== Proteome of Maribacter sp. Hel_I_7 cells grown on casamino acids without added sugar ==

Maribacter sp. Hel_I_7 is a marine flavobacterium isolated from North Sea water near Helgoland. Maribacter species are usually found attached to particles and algae. Here the cells were grown in a marine medium with casamino acids as the only carbon source, which limits growth. This is the control condition in a study of how the strain degrades laminarin, an algal beta-1,3-glucan storage polysaccharide. Whole cells were broken by bead-beating and their proteins digested with trypsin for label-free LC-MS/MS.

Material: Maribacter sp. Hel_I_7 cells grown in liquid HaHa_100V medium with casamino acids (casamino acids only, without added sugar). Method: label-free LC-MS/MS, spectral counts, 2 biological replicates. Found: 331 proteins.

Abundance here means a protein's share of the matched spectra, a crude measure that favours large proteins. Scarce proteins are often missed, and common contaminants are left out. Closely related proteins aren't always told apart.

id	protein name	share (ppm)	detected in
WP_027066032.1	chaperonin GroEL	32000	2/2
WP_027066355.1	SusC/RagA family TonB-linked outer membrane protein	30000	2/2
WP_027065672.1	OmpA family protein	29000	2/2
WP_027066461.1	TonB-dependent receptor	27000	2/2
WP_027067856.1	elongation factor Tu	25000	2/2
WP_027067849.1	DNA-directed RNA polymerase subunit beta'	18000	2/2
WP_027065795.1	F0F1 ATP synthase subunit beta	18000	2/2
WP_027064830.1	elongation factor G	17000	2/2
WP_027064833.1	SusC/RagA family TonB-linked outer membrane protein	17000	2/2
WP_027067850.1	DNA-directed RNA polymerase subunit beta	17000	2/2
WP_027066515.1	molecular chaperone DnaK	16000	2/2
WP_027066460.1	RagB/SusD family nutrient uptake outer membrane protein	16000	2/2
WP_027064377.1	ADP-forming succinate--CoA ligase subunit beta	14000	2/2
WP_027064834.1	SusD/RagB family nutrient-binding outer membranelipoprotein	14000	2/2
WP_027064470.1	aconitate hydratase	13000	2/2
WP_027065945.1	SusC/RagA family TonB-linked outer membrane protein	12000	2/2
WP_027066730.1	OmpA family protein	12000	2/2
WP_027065435.1	F0F1 ATP synthase subunit alpha	12000	2/2
WP_036145680.1	30S ribosomal protein S2	12000	2/2
WP_027065768.1	carboxypeptidase-like regulatory domain-containing protein	12000	2/2
WP_027064805.1	DNA-directed RNA polymerase subunit alpha	12000	2/2
WP_177214974.1	TonB-dependent receptor	12000	2/2
WP_027065753.1	NADP-specific glutamate dehydrogenase	12000	2/2
WP_027064673.1	malate dehydrogenase	10000	2/2
WP_027066835.1	HU family DNA-binding protein	10000	2/2
WP_027066356.1	RagB/SusD family nutrient uptake outer membrane protein	9700	2/2
WP_027066000.1	hypothetical protein	9700	2/2
WP_027067962.1	Na(+)-translocating NADH-quinone reductase subunit A	9400	2/2
WP_027065007.1	MotA/TolQ/ExbB proton channel family protein	8800	2/2
WP_027065723.1	aldehyde dehydrogenase family protein	8600	2/2
WP_027065148.1	orotidine 5'-phosphate decarboxylase	8400	2/2
WP_027065793.1	TonB-dependent receptor	7800	2/2
WP_027064974.1	TAT-variant-translocated molybdopterin oxidoreductase	7700	2/2
WP_027066917.1	succinate--CoA ligase subunit alpha	7200	2/2
WP_027066727.1	amidohydrolase	7100	2/2
WP_027067521.1	transketolase	7000	2/2
WP_027067895.1	ATP-dependent zinc metalloprotease FtsH	6800	2/2
WP_027066498.1	nucleotide sugar dehydrogenase	6800	2/2
WP_027067715.1	hypothetical protein	6400	2/2
WP_027064678.1	asparagine synthase B	5900	2/2
WP_027064671.1	protein translocase subunit SecDF	5800	2/2
WP_027067977.1	class II fructose-bisphosphate aldolase	5800	2/2
WP_027064817.1	50S ribosomal protein L5	5800	2/2
WP_027066004.1	SurA N-terminal domain-containing protein	5700	2/2
WP_027065684.1	pyruvate kinase	5500	2/2
WP_027067228.1	serine hydroxymethyltransferase	5300	2/2
WP_027067820.1	molecular chaperone HtpG	5100	2/2
WP_027066377.1	ornithine--oxo-acid transaminase	5000	2/2
WP_027064332.1	branched-chain amino acid aminotransferase	4900	2/2
WP_027064802.1	phosphopyruvate hydratase	4800	2/2
WP_027065005.1	biopolymer transporter ExbD	4700	2/2
WP_027068099.1	pyruvate dehydrogenase complex dihydrolipoamide acetyltransferase	4600	2/2
WP_027065675.1	superoxide dismutase	4500	2/2
WP_027068078.1	pyruvate dehydrogenase complex E1 component subunit beta	4200	2/2
WP_051638332.1	leishmanolysin-related zinc metalloendopeptidase	4100	2/2
WP_027067739.1	30S ribosomal protein S1	4000	2/2
WP_027067298.1	TonB-dependent receptor	4000	2/2
WP_027064829.1	50S ribosomal protein L3	3800	2/2
WP_027067495.1	thioredoxin-disulfide reductase	3800	2/2
WP_027067283.1	glyceraldehyde-3-phosphate dehydrogenase	3800	2/2
WP_027067015.1	VWA domain-containing protein	3800	2/2
WP_027065090.1	acyl-CoA dehydrogenase family protein	3700	2/2
WP_027066849.1	DUF2911 domain-containing protein	3700	2/2
WP_027067520.1	fructose-6-phosphate aldolase	3600	2/2
WP_027064832.1	30S ribosomal protein S12	3600	2/2
WP_027067966.1	L-glutamate gamma-semialdehyde dehydrogenase	3600	2/2
WP_027064814.1	50S ribosomal protein L6	3500	2/2
WP_027065437.1	F0F1 ATP synthase subunit B	3500	2/2
WP_027064977.1	translation initiation factor IF-2	3400	2/2
WP_027068038.1	hypothetical protein	3400	2/2
WP_027064993.1	50S ribosomal protein L13	3400	2/2
WP_027064812.1	30S ribosomal protein S5	3300	2/2
WP_081819478.1	DUF1573 domain-containing protein	3200	2/2
WP_027065826.1	50S ribosomal protein L21	3200	2/2
WP_027067288.1	NADP-dependent isocitrate dehydrogenase	3100	2/2
WP_027065944.1	RagB/SusD family nutrient uptake outer membrane protein	3100	2/2
WP_027068080.1	electron transfer flavoprotein subunit alpha/FixB family protein	3100	2/2
WP_027068102.1	type IX secretion system outer membrane channel protein PorV	3000	2/2
WP_027064806.1	30S ribosomal protein S4	3000	2/2
WP_027066099.1	4-hydroxyphenylpyruvate dioxygenase	3000	2/2
WP_027067694.1	tetratricopeptide repeat protein	2900	2/2
WP_027064995.1	translation elongation factor Ts	2900	2/2
WP_051638216.1	hypothetical protein	2800	2/2
WP_027065792.1	glutamine--fructose-6-phosphate transaminase (isomerizing)	2800	2/2
WP_027066689.1	dihydrolipoyl dehydrogenase	2800	2/2
WP_027067696.1	ATP-dependent Clp protease ATP-binding subunit	2800	2/2
WP_027065493.1	phosphoglycerate kinase	2800	2/2
WP_027067350.1	carbamoyl-phosphate synthase large subunit	2800	2/2
WP_036147519.1	transporter	2700	2/2
WP_027066469.1	type I glyceraldehyde-3-phosphate dehydrogenase	2700	2/2
WP_027066495.1	hypothetical protein	2600	2/2
WP_027067939.1	M1 family metallopeptidase	2600	2/2
WP_027066033.1	co-chaperone GroES	2600	2/2
WP_027065877.1	phosphoenolpyruvate carboxykinase (ATP)	2600	2/2
WP_027064905.1	OmpH family outer membrane protein	2600	2/2
WP_027066335.1	DUF4136 domain-containing protein	2500	2/2
WP_027066400.1	adenylosuccinate synthase	2500	2/2
WP_027065376.1	DUF3078 domain-containing protein	2500	2/2
WP_027068103.1	gliding motility lipoprotein GldJ	2500	2/2
WP_027065314.1	Gfo/Idh/MocA family oxidoreductase	2400	2/2
WP_027064359.1	DUF1573 domain-containing protein	2400	2/2
WP_027067980.1	polyribonucleotide nucleotidyltransferase	2400	2/2
WP_027064827.1	50S ribosomal protein L23	2300	2/2
WP_027064524.1	hypothetical protein	2300	2/2
WP_027064994.1	30S ribosomal protein S9	2300	2/2
WP_027064688.1	tetratricopeptide repeat protein	2200	2/2
WP_027065681.1	beta-ketoacyl-ACP synthase II	2200	2/2
WP_027068055.1	GTP-binding protein	2200	2/2
WP_027064659.1	outer membrane protein transport protein	2200	2/2
WP_036147187.1	dihydrolipoyl dehydrogenase	2200	2/2
WP_027067957.1	NADH:ubiquinone reductase (Na(+)-transporting) subunit F	2100	2/2
WP_027066119.1	SDR family NAD(P)-dependent oxidoreductase	2100	2/2
WP_027065399.1	succinate dehydrogenase/fumarate reductase iron-sulfur subunit	2100	2/2
WP_027066687.1	aminotransferase class I/II-fold pyridoxal phosphate-dependent enzyme	2100	2/2
WP_027067299.1	50S ribosomal protein L9	2100	2/2
WP_027064819.1	50S ribosomal protein L14	2000	2/2
WP_027065507.1	catalase/peroxidase HPI	2000	2/2
WP_051638156.1	hypothetical protein	1900	2/2
WP_027065140.1	GDP-mannose 4,6-dehydratase	1900	2/2
WP_027064815.1	30S ribosomal protein S8	1900	2/2
WP_027067244.1	response regulator transcription factor	1900	2/2
WP_027065465.1	phosphoribosylamine--glycine ligase	1900	2/2
WP_027067860.1	acyl-CoA dehydrogenase family protein	1900	2/2
WP_027065011.1	2-oxoglutarate dehydrogenase complex dihydrolipoyllysine-residue succinyltransferase	1900	2/2
WP_027065398.1	fumarate reductase/succinate dehydrogenase flavoprotein subunit	1800	2/2
WP_027065012.1	2-oxoglutarate dehydrogenase E1 component	1800	2/2
WP_027067853.1	50S ribosomal protein L1	1800	2/2
WP_027067578.1	TldD/PmbA family protein	1800	2/2
WP_027064676.1	DNA topoisomerase (ATP-hydrolyzing) subunit B	1700	2/2
WP_027064318.1	DUF4197 domain-containing protein	1700	2/2
WP_027065878.1	uroporphyrinogen-III synthase	1700	2/2
WP_027064441.1	preprotein translocase subunit SecA	1700	2/2
WP_027066508.1	DNA polymerase III subunit beta	1600	2/2
WP_027064886.1	M13 family metallopeptidase	1600	2/2
WP_027067854.1	50S ribosomal protein L11	1600	2/2
WP_027064972.1	cytochrome c	1600	2/2
WP_027066541.1	hypothetical protein	1600	2/2
WP_027064828.1	50S ribosomal protein L4	1600	2/2
WP_027064800.1	citrate synthase	1600	2/2
WP_027064959.1	energy transducer TonB	1600	2/2
WP_027067361.1	phospho-sugar mutase	1600	2/2
WP_027065412.1	recombinase RecA	1600	2/2
WP_027067970.1	pyridoxal phosphate-dependent aminotransferase	1500	2/2
WP_027064721.1	translational GTPase TypA	1500	2/2
WP_027064931.1	ACP S-malonyltransferase	1500	2/2
WP_027067760.1	amidohydrolase	1500	2/2
WP_027067812.1	dihydrolipoamide acetyltransferase family protein	1500	2/2
WP_027067344.1	NADP-dependent phosphogluconate dehydrogenase	1500	2/2
WP_027066210.1		1400	2/2
WP_027064348.1	peroxiredoxin	1400	2/2
WP_027064654.1	transcription termination factor Rho	1400	2/2
WP_027065673.1	glycine C-acetyltransferase	1400	2/2
WP_027065311.1	sugar phosphate isomerase/epimerase	1400	2/2
WP_027066023.1	bifunctional phosphoribosylaminoimidazolecarboxamide formyltransferase/IMP cyclohydrolase	1400	2/2
WP_027064687.1	hypothetical protein	1400	2/2
WP_027067919.1	hypothetical protein	1400	2/2
WP_027066522.1	DUF2853 family protein	1400	2/2
WP_027067287.1	50S ribosomal protein L19	1400	2/2
WP_027066502.1	tyrosine-protein kinase family protein	1400	2/2
WP_027065873.1	saccharopine dehydrogenase NADP-binding domain-containing protein	1400	2/2
WP_027065319.1	gluconate 2-dehydrogenase subunit 3 family protein	1400	2/2
WP_027064532.1	threonine--tRNA ligase	1300	2/2
WP_027064823.1	30S ribosomal protein S3	1300	2/2
WP_027068118.1	acyl-CoA dehydrogenase	1300	2/2
WP_027066327.1	LemA family protein	1300	2/2
WP_231500522.1	glycerophosphodiester phosphodiesterase family protein	1300	2/2
WP_027066345.1	lysine--tRNA ligase	1300	2/2
WP_027067692.1	acetyl-CoA C-acyltransferase	1300	2/2
WP_027065108.1	thioredoxin	1300	2/2
WP_027064916.1	ATP-dependent Clp endopeptidase proteolytic subunit ClpP	1300	2/2
WP_027064346.1	peptidylprolyl isomerase	1300	2/2
WP_027064978.1	transcription termination factor NusA	1300	2/2
WP_027065318.1	GMC family oxidoreductase	1300	2/2
WP_027065621.1	acetyl-CoA carboxylase biotin carboxylase subunit	1200	2/2
WP_027064820.1	30S ribosomal protein S17	1200	2/2
WP_027065743.1	cytochrome c	1200	2/2
WP_027064372.1	IMP dehydrogenase	1200	2/2
WP_027065529.1	S8 family peptidase	1200	2/2
WP_027067577.1	TldD/PmbA family protein	1200	2/2
WP_027064917.1	ATP-dependent Clp protease ATP-binding subunit ClpX	1200	2/2
WP_027065767.1	glucose-6-phosphate isomerase	1200	2/2
WP_027065700.1	carbonic anhydrase family protein	1200	2/2
WP_027067695.1	DNA gyrase subunit A	1100	2/2
WP_027064665.1	aldehyde dehydrogenase	1100	2/2
WP_027067751.1	collagen-like protein	1100	2/2
WP_027067952.1	2,3-bisphosphoglycerate-independent phosphoglycerate mutase	1100	2/2
WP_027067249.1	SDR family oxidoreductase	1100	2/2
WP_027067870.1	anthranilate synthase component I family protein	1100	2/2
WP_027064831.1	30S ribosomal protein S7	1100	2/2
WP_027065157.1	ribose-phosphate pyrophosphokinase	1100	2/2
WP_027064997.1	UMP kinase	1000	2/2
WP_027066022.1	rod shape-determining protein	1000	2/2
WP_027064521.1	acetyl-CoA carboxylase carboxyltransferase subunit alpha	1000	2/2
WP_027066542.1	class II fumarate hydratase	1000	2/2
WP_027065620.1	acetyl-CoA carboxylase biotin carboxyl carrier protein	1000	2/2
WP_027067376.1	acetyl-CoA C-acyltransferase	1000	2/2
WP_027068079.1	electron transfer flavoprotein subunit beta/FixAfamily protein	1000	2/2
WP_027068095.1	mannose-1-phosphate guanylyltransferase	980	2/2
WP_027065049.1	dipeptidase	940	2/2
WP_027064777.1	DUF853 family protein	940	2/2
WP_027067852.1	50S ribosomal protein L10	940	2/2
WP_027067655.1	ribonucleoside-diphosphate reductase subunit alpha	920	2/2
WP_027068041.1	bifunctional 3-deoxy-7-phosphoheptulonate synthase/chorismate mutase type II	920	2/2
WP_027068100.1	pyruvate dehydrogenase (acetyl-transferring) E1 component subunit alpha	920	2/2
WP_027066918.1	3-oxoacyl-[acyl-carrier-protein] reductase	900	2/2
WP_027067783.1	CTP synthase	900	2/2
WP_262493272.1	translation initiation factor IF-3	900	2/2
WP_027066324.1	ribosome biogenesis GTPase Der	900	2/2
WP_027064955.1	cytochrome c oxidase subunit 3	900	2/2
WP_027067851.1	50S ribosomal protein L7/L12	880	2/2
WP_027066043.1	gliding motility lipoprotein GldK	860	2/2
WP_027066439.1	ParB/RepB/Spo0J family partition protein	840	2/2
WP_027066501.1	polysaccharide biosynthesis/export family protein	820	2/2
WP_027064311.1	AIR synthase-related protein	820	2/2
WP_027068031.1	tRNA preQ1(34) S-adenosylmethionine ribosyltransferase-isomerase QueA	820	2/2
WP_027065383.1	Fe-S cluster assembly ATPase SufC	800	2/2
WP_027064369.1	hypothetical protein	800	2/2
WP_027066882.1	DUF937 domain-containing protein	780	2/2
WP_027065781.1	glycine--tRNA ligase	780	2/2
WP_027065757.1	isoleucine--tRNA ligase	780	2/2
WP_027065651.1	universal stress protein	780	2/2
WP_027067878.1	M20/M25/M40 family metallo-hydrolase	780	2/2
WP_027064517.1	porin family protein	780	2/2
WP_027067371.1	phosphoribosylformylglycinamidine synthase	760	2/2
WP_027066901.1	winged helix-turn-helix transcriptional regulator	730	2/2
WP_027067375.1	3-hydroxyacyl-CoA dehydrogenase/enoyl-CoA hydratase family protein	710	2/2
WP_027066814.1	RagB/SusD family nutrient uptake outer membrane protein	710	2/2
WP_027066416.1	amidohydrolase family protein	710	2/2
WP_027067656.1	ribonucleotide-diphosphate reductase subunit beta	710	2/2
WP_027065392.1	M20/M25/M40 family metallo-hydrolase	710	2/2
WP_007094989.1	30S ribosomal protein S10	710	2/2
WP_027067408.1	hypothetical protein	710	2/2
WP_027067254.1	outer membrane protein assembly factor BamD	710	2/2
WP_027067748.1	M48 family metallopeptidase	690	2/2
WP_027067855.1	transcription termination/antitermination protein NusG	690	2/2
WP_027065491.1	DUF4837 family protein	690	2/2
WP_027064642.1	triose-phosphate isomerase	690	2/2
WP_027065238.1	agmatinase	690	2/2
WP_027067368.1	methyltransferase domain-containing protein	690	2/2
WP_027066423.1	nucleoside-diphosphate kinase	690	2/2
WP_027066558.1	aminotransferase class I/II-fold pyridoxal phosphate-dependent enzyme	690	2/2
WP_027066682.1	thiol peroxidase	690	2/2
WP_027067300.1	30S ribosomal protein S18	670	2/2
WP_027066496.1	nucleotide sugar dehydrogenase	670	2/2
WP_027067033.1	sorbosone dehydrogenase family protein	670	2/2
WP_027066719.1	3-isopropylmalate dehydratase large subunit	670	2/2
WP_027066557.1	cysteine synthase family protein	630	1/2
WP_027067377.1	acyl-CoA dehydrogenase family protein	630	1/2
WP_027065678.1	PfkB family carbohydrate kinase	630	1/2
WP_027065018.1	DegT/DnrJ/EryC1/StrS family aminotransferase	590	2/2
WP_027064803.1	glutamine-hydrolyzing carbamoyl-phosphate synthase small subunit	590	2/2
WP_027065382.1	Fe-S cluster assembly protein SufD	590	2/2
WP_027065439.1	F0F1 ATP synthase subunit A	590	2/2
WP_027066580.1	dihydroorotase	590	2/2
WP_027067817.1	ketoacyl-ACP synthase III	590	2/2
WP_027066889.1	redox-regulated ATPase YchF	590	2/2
WP_027064986.1	DNA polymerase I	590	2/2
WP_027065286.1	TonB-dependent receptor	590	2/2
WP_027064658.1	proline--tRNA ligase	570	2/2
WP_027067195.1	phosphoglucosamine mutase	570	2/2
WP_027066339.1	glutamate-1-semialdehyde 2,1-aminomutase	570	2/2
WP_027068054.1	HEPN domain-containing protein	570	2/2
WP_027067042.1	hypothetical protein	550	2/2
WP_027066884.1	3-phosphoserine/phosphohydroxythreonine transaminase	500	1/2
WP_027064309.1	glutamine synthetase beta-grasp domain-containing protein	500	1/2
WP_027064786.1	signal recognition particle protein	500	1/2
WP_027067108.1	outer membrane beta-barrel protein	500	1/2
WP_051638390.1	DegT/DnrJ/EryC1/StrS family aminotransferase	500	1/2
WP_081819384.1	adenylate kinase	480	2/2
WP_027067191.1	TlpA disulfide reductase family protein	480	2/2
WP_027067231.1	ATP-dependent chaperone ClpB	480	2/2
WP_027065004.1	biopolymer transporter ExbD	480	2/2
WP_027064763.1	MBL fold metallo-hydrolase	480	2/2
WP_027065790.1	glycogen/starch synthase	480	2/2
WP_027064358.1	transcription antitermination factor NusB	480	2/2
WP_036145802.1	ABC transporter ATP-binding protein	480	2/2
WP_027066511.1	phosphoribosylaminoimidazolesuccinocarboxamide synthase	460	2/2
WP_027067463.1	alpha/beta hydrolase	460	2/2
WP_027065975.1	DUF885 domain-containing protein	460	2/2
WP_027065510.1	glutamate--tRNA ligase	460	2/2
WP_027066575.1	nicotinate-nucleotide adenylyltransferase	460	2/2
WP_027067325.1	adenylosuccinate lyase	460	2/2
WP_027065631.1	large conductance mechanosensitive channel protein MscL	460	2/2
WP_027065832.1	adenosylhomocysteinase	460	2/2
WP_027064893.1	5-(carboxyamino)imidazole ribonucleotide synthase	440	2/2
WP_027064342.1	sigma-54 dependent transcriptional regulator	440	2/2
WP_027067960.1	Na(+)-translocating NADH-quinone reductase subunit C	440	2/2
WP_027064310.1	glutamine synthetase III	440	2/2
WP_027065593.1	NAD-dependent succinate-semialdehyde dehydrogenase	440	2/2
WP_027067373.1	AMP-dependent synthetase/ligase	440	2/2
WP_027066387.1	ribonuclease Y	420	1/2
WP_027068024.1	response regulator transcription factor	420	1/2
WP_027066240.1	efflux RND transporter periplasmic adaptor subunit	420	1/2
WP_027064826.1	50S ribosomal protein L2	420	1/2
WP_027064943.1	efflux RND transporter periplasmic adaptor subunit	420	1/2
WP_027065480.1	UDP-N-acetylglucosamine 4,6-dehydratase	380	1/2
WP_027064400.1	2,3,4,5-tetrahydropyridine-2,6-dicarboxylate N-succinyltransferase	380	1/2
WP_027065992.1	purine-nucleoside phosphorylase	380	1/2
WP_027065016.1	amidohydrolase family protein	380	1/2
WP_027066715.1	3-isopropylmalate dehydrogenase	380	1/2
WP_027065447.1	ferredoxin--NADP reductase	380	1/2
WP_027065868.1	leucine--tRNA ligase	360	2/2
WP_027068115.1	biopolymer transporter ExbD	360	2/2
WP_027067543.1	universal stress protein	360	2/2
WP_027066041.1	type I DNA topoisomerase	360	2/2
WP_027067890.1	NUDIX domain-containing protein	360	2/2
WP_027067213.1	phenylalanine--tRNA ligase subunit beta	360	2/2
WP_027067343.1	glucose-6-phosphate dehydrogenase	360	2/2
WP_027066841.1	UDP-N-acetylglucosamine 1-carboxyvinyltransferase	360	2/2
WP_027065339.1	enoyl-CoA hydratase-related protein	360	2/2
WP_027065504.1	glutamine--tRNA ligase/YqeY domain fusion protein	360	2/2
WP_027064337.1	molecular chaperone DnaJ	360	2/2
WP_231500514.1	M14 family metallopeptidase	360	2/2
WP_027067060.1	Gfo/Idh/MocA family oxidoreductase	360	2/2
WP_027064314.1	peptide chain release factor 1	340	2/2
WP_027065000.1	asparagine--tRNA ligase	340	2/2
WP_027064804.1	50S ribosomal protein L17	340	2/2
WP_027065234.1	30S ribosomal protein S6--L-glutamate ligase	340	2/2
WP_027066662.1	ankyrin repeat domain-containing protein	340	2/2
WP_027065486.1	hypothetical protein	340	2/2
WP_027065408.1	transglycosylase domain-containing protein	340	2/2
WP_027065386.1	Gfo/Idh/MocA family oxidoreductase	340	2/2
WP_027065940.1	vanadium-dependent haloperoxidase	340	2/2
WP_027066858.1	cytochrome c biogenesis protein CcsA	340	2/2
WP_027066724.1	hypothetical protein	340	2/2
WP_027065106.1	30S ribosomal protein S16	340	2/2
WP_027065310.1	DUF1080 domain-containing protein	340	2/2
WP_231500500.1	sugar phosphate nucleotidyltransferase	340	2/2
WP_027065158.1	50S ribosomal protein L25/general stress proteinCtc	320	1/2
WP_036147529.1	acetyl-CoA carboxylase, carboxyltransferase subunit beta	320	1/2
WP_051638162.1	cytochrome c oxidase subunit II	320	1/2

Several SusC/RagA TonB-linked outer membrane proteins and their SusD/RagB partners rank near the top alongside GroEL, elongation factor Tu and ATP synthase. These SusC/SusD pairs are the oligomer-import systems typical of Bacteroidetes. Subunits of the sodium-pumping NADH:quinone reductase, common in marine Flavobacteriia, and the gliding-motility lipoprotein GldK are also detected, although this older-instrument dataset covers mainly the more abundant proteins. Values are each protein's share of the sample's spectral counts, not absolute amounts.